== Solanum lycopersicum PFP-BETA (Pyrophosphate--fructose 6-phosphate 1-phosphotransferase subunit beta) [A0A3Q7F639] ==

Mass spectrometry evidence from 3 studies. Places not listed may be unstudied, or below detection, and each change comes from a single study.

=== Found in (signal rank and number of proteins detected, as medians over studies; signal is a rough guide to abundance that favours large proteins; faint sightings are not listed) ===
• stamen: rank 110 of 2100 (1 study)
• leaf: rank 1400 of 2100 (1 study)

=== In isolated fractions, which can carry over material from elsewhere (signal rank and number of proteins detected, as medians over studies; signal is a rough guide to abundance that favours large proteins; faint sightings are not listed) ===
• phloem exudate: rank 440 of 1900 (1 study)